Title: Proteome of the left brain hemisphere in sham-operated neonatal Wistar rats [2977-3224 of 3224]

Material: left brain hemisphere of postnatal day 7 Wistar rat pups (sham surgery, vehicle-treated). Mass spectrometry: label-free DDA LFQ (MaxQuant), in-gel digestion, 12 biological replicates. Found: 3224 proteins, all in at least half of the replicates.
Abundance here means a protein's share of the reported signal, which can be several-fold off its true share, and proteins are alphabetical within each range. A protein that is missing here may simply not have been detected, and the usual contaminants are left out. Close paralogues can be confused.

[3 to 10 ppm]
Ak2 (Adenylate kinase 2, mitochondrial); Akap7 (A-kinase anchor protein 7 isoforms delta and gamma); Aldh1a2 (Retinal dehydrogenase 2); Als2 (Alsin); Amdhd2 (N-acetylglucosamine-6-phosphate deacetylase); Ampd3 (AMP deaminase 3); Araf (Serine/threonine-protein kinase A-Raf); Arpc1b (Actin-related protein 2/3 complex subunit 1B); Asic1 (Acid-sensing ion channel 1); Bcat2 (Branched-chain-amino-acid aminotransferase, mitochondrial); Bles03 (UPF0696 protein C11orf68 homolog); Brd2 (Bromodomain-containing protein 2); Brinp2 (BMP/retinoic acid-inducible neural-specific protein 2); Ca8 (Carbonic anhydrase-related protein); Cacnb1 (Voltage-dependent L-type calcium channel subunit beta-1); Cacnb3 (Voltage-dependent L-type calcium channel subunit beta-3); Carhsp1 (Calcium-regulated heat stable protein 1); Cbr3 (Carbonyl reductase [NADPH] 3); Ccdc51 (Mitochondrial potassium channel); Ccdc93 (Coiled-coil domain-containing protein 93); Cd44 (CD44 antigen); Cd59 (CD59 glycoprotein).
Cdipt (CDP-diacylglycerol--inositol 3-phosphatidyltransferase); Chm (Rab proteins geranylgeranyltransferase component A 1); Chp1 (Calcineurin B homologous protein 1); Chtop (Chromatin target of PRMT1 protein); Clpb (Mitochondrial disaggregase); Cntn6 (Contactin-6); Cntnap1 (Contactin-associated protein 1); Cox7a2 (Cytochrome c oxidase subunit 7A2, mitochondrial); Cpq (Carboxypeptidase Q); Crbn (Protein cereblon); Ctbp2 (C-terminal-binding protein 2); Ctsl (Procathepsin L); Cyld (Ubiquitin carboxyl-terminal hydrolase CYLD); Cyp7b1 (25-hydroxycholesterol 7-alpha-hydroxylase); D2hgdh (D-2-hydroxyglutarate dehydrogenase, mitochondrial); Dab2 (Disabled homolog 2); Dagla (Diacylglycerol lipase-alpha); Ddc (Aromatic-L-amino-acid decarboxylase); Dgkq (Diacylglycerol kinase theta); Dhtkd1 (2-oxoadipate dehydrogenase complex component E1); Dnmt3a (DNA (cytosine-5)-methyltransferase 3A); Ei24 (Etoposide-induced protein 2.4 homolog).
Eif2s3y (Eukaryotic translation initiation factor 2 subunit 3, Y-linked); Emc10 (ER membrane protein complex subunit 10); Fads1 (Acyl-CoA (8-3)-desaturase); Fgf12/Fgf14 (Fibroblast growth factor 12); Flnc (Filamin-C); Fmo1 (Flavin-containing monooxygenase 1); Folh1 (Glutamate carboxypeptidase 2); Gabra5 (Gamma-aminobutyric acid receptor subunit alpha-5); Gja1 (Gap junction alpha-1 protein); Gmppa (Mannose-1-phosphate guanylyltransferase regulatory subunit alpha); Gpd1 (Glycerol-3-phosphate dehydrogenase [NAD(+)], cytoplasmic); Gstm2 (Glutathione S-transferase Mu 2); Hk2 (Hexokinase-2); Hpcal1 (Hippocalcin-like protein 1); Igsf1 (Immunoglobulin superfamily member 1); Iqsec3 (IQ motif and SEC7 domain-containing protein 3); Kcna1/Kcna2/Kcna3 (Potassium voltage-gated channel subfamily A member 1); Kcnma1 (Calcium-activated potassium channel subunit alpha-1); Larp7 (La-related protein 7); Lgals1 (Galectin-1); Lztfl1 (Leucine zipper transcription factor-like protein 1); Mcts1 (Malignant T-cell-amplified sequence 1).
Mecr (Enoyl-[acyl-carrier-protein] reductase, mitochondrial); Met (Hepatocyte growth factor receptor); Mgrn1 (E3 ubiquitin-protein ligase MGRN1); Mmgt1 (ER membrane protein complex subunit 5); Mpp3 (MAGUK p55 subfamily member 3); Mrc2 (C-type mannose receptor 2); Msmo1 (Methylsterol monooxygenase 1); Mtarc2 (Mitochondrial amidoxime reducing component 2); Mvp (Major vault protein); Nap1l5 (Nucleosome assembly protein 1-like 5); Ndufa11 (NADH dehydrogenase [ubiquinone] 1 alpha subcomplex subunit 11); Ngly1 (Peptide-N(4)-(N-acetyl-beta-glucosaminyl)asparagine amidase); NP_001006998.1 (sphingomyelin phosphodiesterase); NP_001012075.1 (testis-specific Y-encoded-like protein 4); NP_001014020.2 (2,5-phosphodiesterase 12); NP_001014026.1 (aminomethyltransferase, mitochondrial); NP_001020582.1 (dnaJ homolog subfamily A member 4); NP_001020872.1 (double-strand-break repair protein rad21 homolog); NP_001028871.2 (COX15 homolog); NP_001032867.2 (dynactin subunit 5); NP_001033064.2 (alpha-1-inhibitor 3 precursor); NP_001094019.1 (28S ribosomal protein S9, mitochondrial).
NP_001094031.1 (GATS-like protein 2); NP_001099241.1 (28S ribosomal protein S34, mitochondrial); NP_001099304.1 (39S ribosomal protein L45, mitochondrial); NP_001099307.1 (eukaryotic translation initiation factor 1); NP_001099313.1 (protein LSM12 homolog); NP_001099593.2 (macrophage mannose receptor 1 precursor); NP_001099994.1 (acetyl-coenzyme A synthetase 2-like, mitochondrial); NP_001100009.1 (matrilin-4 precursor); NP_001100028.2 (14 kDa phosphohistidine phosphatase); NP_001100242.2 (NADH dehydrogenase [ubiquinone] 1 alpha subcomplex subunit 7); NP_001100690.1 (anaphase-promoting complex subunit 4); NP_001101214.1 (nuclear pore complex protein Nup160); NP_001101287.3 (negative elongation factor B); NP_001101355.1 (bcl-2-like protein 13); NP_001101425.2 (histidine triad nucleotide-binding protein 2, mitochondrial); NP_001101599.1 (uncharacterized protein C19orf52 homolog); NP_001101912.1 (NADH dehydrogenase [ubiquinone] 1 beta subcomplex subunit 7); NP_001102192.1 (glutaredoxin-related protein 5, mitochondrial); NP_001102220.1 (copine-8); NP_001103835.1 (neural Wiskott-Aldrich syndrome protein); NP_001103964.1 (conserved oligomeric Golgi complex subunit 2); NP_001120773.1 (cullin-4A).
NP_001121072.1 (axin interactor, dorsalization-associated protein); NP_001121656.1 (galactosylgalactosylxylosylprotein 3-beta-glucuronosyltransferase 3); NP_001127988.1 (UDP-N-acetylhexosamine pyrophosphorylase-like protein 1); NP_001128249.1 (peroxisomal biogenesis factor 19 isoform 2); NP_001129230.2 (microtubule-actin cross-linking factor 1); NP_001129276.1 (protein FAM134C); NP_001132978.1 (protein Njmu-R1); NP_001166978.1 (cohesin subunit SA-2); NP_001178561.1 (F-BAR domain only protein 2); NP_001182405.1 (protein BRICK1); NP_001258226.1 (testican-1 precursor); NP_036925.2 (guanidinoacetate N-methyltransferase); NP_058785.2 (ephrin-B1 precursor); NP_072129.2 (NADH dehydrogenase [ubiquinone] flavoprotein 3, mitochondrial isoform 1); NP_446418.1 (laminin subunit gamma-1 precursor); NP_569093.2 (complement factor H precursor); NP_997631.2 (complement factor B precursor); Nqo1 (NAD(P)H dehydrogenase [quinone] 1); Pcdh8 (Protocadherin-8); Pef1 (Peflin); Pip4p1 (Type 1 phosphatidylinositol 4,5-bisphosphate 4-phosphatase); Plcl1 (Inactive phospholipase C-like protein 1).
Plscr3 (Phospholipid scramblase 3); Poglut1 (Protein O-glucosyltransferase 1); Ppp1r1b (Protein phosphatase 1 regulatory subunit 1B); Ppp2r1b (Serine/threonine-protein phosphatase 2A 65 kDa regulatory subunit A beta isoform); Prkaa2 (5'-AMP-activated protein kinase catalytic subunit alpha-2); Prkcd (Protein kinase C delta type); Prp4k (Serine/threonine-protein kinase PRP4 homolog); Psmf1 (Proteasome inhibitor PI31 subunit); Psph (Phosphoserine phosphatase); Ptpn9 (Tyrosine-protein phosphatase non-receptor type 9); Rbp1 (Retinol-binding protein 1); Retreg2 (Reticulophagy regulator 2); Rgs12 (Regulator of G-protein signaling 12); Rps21 (Small ribosomal subunit protein eS21); Sart1 (U4/U6.U5 tri-snRNP-associated protein 1); Sbds (Ribosome maturation protein SBDS); Scn3b (Sodium channel regulatory subunit beta-3); Slc16a7 (Monocarboxylate transporter 2); Slc30a1 (Proton-coupled zinc antiporter SLC30A1); Slc4a7 (Sodium bicarbonate cotransporter 3); Sord (Sorbitol dehydrogenase); Spats2l (SPATS2-like protein).
Spryd4 (SPRY domain-containing protein 4); Stx8 (Syntaxin-8); Tbrg4 (FAST kinase domain-containing protein 4); Timm9 (Mitochondrial import inner membrane translocase subunit Tim9); Tmem11 (Transmembrane protein 11, mitochondrial); Tmem214 (Transmembrane protein 214); Ufsp2 (Ufm1-specific protease 2); XP_002727807.1 (protein KIBRA); XP_003748808.1 (isochorismatase domain-containing protein 2A isoform X1); XP_003750217.1 (ubiquitin-like protein FUBI); XP_006229728.1 (NADP-dependent malic enzyme, mitochondrial isoform X2); XP_006229945.1 (rho-related GTP-binding protein RhoG isoform X1); XP_006230763.1 (acidic fibroblast growth factor intracellular-binding protein isoform X1); XP_006232703.1 (semaphorin-4A isoform X1); XP_006235330.1 (minor histocompatibility antigen H13 isoform X1); XP_006236721.1 (U4/U6.U5 tri-snRNP-associated protein 2 isoform X1); XP_006237563.1 (fructose-2,6-bisphosphatase TIGAR isoform X1); XP_006237994.1 (copine-3 isoform X1); XP_006238134.1 (dnaJ homolog subfamily B member 5 isoform X2); XP_006238444.1 (S-methyl-5-thioadenosine phosphorylase isoform X1); XP_006238890.1 (NADH dehydrogenase [ubiquinone] iron-sulfur protein 5 isoform X1); XP_006239196.1 (UDP-glucose 4-epimerase isoform X2).
XP_006240059.1 (laminin subunit beta-1 isoform X2); XP_006240359.1 (coiled-coil domain-containing protein 177); XP_006241028.1 (methyl-CpG-binding domain protein 3 isoform X8); XP_006241133.1 (2-hydroxyacyl-CoA lyase 2 isoform X1); XP_006241929.1 (rho GTPase-activating protein 39 isoform X3); XP_006243145.1 (ELMO domain-containing protein 1 isoform X2); XP_006245219.1 (fibronectin isoform X8); XP_006251025.1 (zinc transporter 9 isoform X1); XP_006254267.1 (splicing factor 45 isoform X1); XP_006256286.1 (peptidyl-prolyl cis-trans isomerase FKBP5 isoform X3); XP_006256922.1 (AP-1 complex subunit sigma-2 isoform X1); XP_008757261.1 (dystrophia myotonica WD repeat-containing protein isoform X3); XP_008759146.1 (ubiquitin carboxyl-terminal hydrolase 13 isoform X1); XP_008765257.1 (cytoplasmic protein NCK2 isoform X1); XP_008768269.1 (protein RUFY3 isoform X11); XP_008769001.2 (mitochondrial intermediate peptidase isoform X2); XP_008771630.1 (tetraspanin-6 isoform X1); XP_017444939.1 (transcription factor RFX3 isoform X5); XP_017448089.1 (28S ribosomal protein S35, mitochondrial isoform X2); XP_017448598.2 (astrotactin-2 isoform X3); XP_017454693.1 (janus kinase and microtubule-interacting protein 1 isoform X7); XP_017455072.1 (GDNF family receptor alpha-2 isoform X2).
XP_017455746.1 (pericentriolar material 1 protein isoform X8); XP_038935427.1 (R3H domain-containing protein 2 isoform X2); XP_038936044.1 (protein lin-7 homolog A isoform X2); XP_038937637.1 (39S ribosomal protein L4, mitochondrial isoform X1); XP_038937984.1 (protein LSM14 homolog A isoform X5); XP_038938222.1 (rho GTPase-activating protein 32 isoform X4); XP_038939446.1 (tau-tubulin kinase 1 isoform X1); XP_038947830.1 (LIM and calponin homology domains-containing protein 1 isoform X7); XP_038948156.1 (tensin-3 isoform X6); XP_038948378.1 (ubiquinol-cytochrome c reductase complex 7.2kDa protein isoform X1); XP_038948903.1 (serine/threonine-protein phosphatase 2B catalytic subunit gamma isoform isoform X5); XP_038949049.1 (heterogeneous nuclear ribonucleoprotein C isoform X4); XP_038951421.1 (serpin B6 isoform X1); XP_038953456.1 (adhesion G-protein coupled receptor G1 isoform X2); XP_038954796.1 (testican-2 isoform X2); XP_038954841.1 (autophagy protein 5 isoform X2); XP_038955457.1 (B-cell receptor-associated protein 31 isoform X1); XP_038955496.1 (pyruvate dehydrogenase kinase, isozyme 3 isoform X1); XP_038955821.1 (MICOS complex subunit MIC26 isoform X1); XP_038956362.1 (teneurin-1 isoform X3); XP_038956972.1 (small nuclear ribonucleoprotein E-like); XP_038958168.1 (DCN1-like protein 1 isoform X4).
XP_038958188.1 (cystine/glutamate transporter isoform X3); XP_038958768.1 (G-protein coupled receptor-associated protein LMBRD2 isoform X1); XP_038960510.1 (programmed cell death protein 5 isoform X2); XP_038961835.1 (calcium/calmodulin-dependent 3,5-cyclic nucleotide phosphodiesterase 1A isoform X1); XP_038964695.1 (FERM domain-containing protein 4B isoform X5); XP_038965677.1 (RB1-inducible coiled-coil protein 1 isoform X2); XP_038968232.1 (sphingosine kinase 2 isoform X1); XP_233435.5 (ERI1 exoribonuclease 3); XP_234029.3 (trafficking protein particle complex subunit 12); XP_236674.5 (sushi domain-containing protein 5 isoform X1); XP_343996.5 (charged multivesicular body protein 2b); XP_573060.3 (39S ribosomal protein L28, mitochondrial); XP_576396.3 (E3 ubiquitin-protein ligase CBL isoform X1); XP_578575.2 (tubulinyl-Tyr carboxypeptidase 1).

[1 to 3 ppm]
F8a1 (40-kDa huntingtin-associated protein); Lgals5/Lgals9 (Galectin-5); Mfge8 (Lactadherin); NP_001102973.1 (COMM domain-containing protein 2); NP_001295168.1 (nestin isoform 1); NP_114177.2 (heat shock 70 kDa protein 1B); NP_775141.2 (epididymal secretory protein E1 precursor); Q4G008 (Uncharacterized protein KIAA0930 homolog); Rida (2-iminobutanoate/2-iminopropanoate deaminase); XP_002729917.1 (endonuclease domain-containing 1 protein); XP_006248216.1 (proteasome assembly chaperone 1 isoform X1); XP_006256698.1 (sodium/hydrogen exchanger 7 isoform X1); XP_017452603.1 (alpha-2-antiplasmin isoform X1); XP_038947499.1 (protein shisa-7 isoform X3).